# SAUSA300_2639 Cold shock protein CspA in Staphylococcus aureus

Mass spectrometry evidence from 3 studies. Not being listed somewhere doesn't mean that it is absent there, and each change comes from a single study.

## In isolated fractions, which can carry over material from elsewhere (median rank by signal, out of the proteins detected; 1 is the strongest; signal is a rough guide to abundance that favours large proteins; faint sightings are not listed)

- cultured cells, culture medium: #220 of 1400 (1 study)

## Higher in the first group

- growth in milk vs growth on bovine serum, in Staphylococcus aureus JE2 (MRSA) cultures grown on agar: 23× (n=5)

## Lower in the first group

- 6 µM L15 (5 h) vs DMSO, in Staphylococcus aureus USA300 Lac (JE2) cells: 12× (n=4)
- 6 h vs 3 h of growth, in cells of Staphylococcus aureus USA300 LAC grown in TSB: 3.2× (n=4)
- 16 h vs 3 h of growth, in cells of Staphylococcus aureus USA300 LAC grown in TSB: 9.4× (n=4)
- 6 h vs 3 h of growth, in secreted proteins from Staphylococcus aureus USA300 LAC cultures grown in TSB: 6.8× (n=4)
- growth on bovine serum vs growth on BHI, in Staphylococcus aureus JE2 (MRSA) cultures grown on agar: 72× (n=5)
- growth in milk vs growth on BHI, in Staphylococcus aureus JE2 (MRSA) cultures grown on agar: 3.3× (n=5)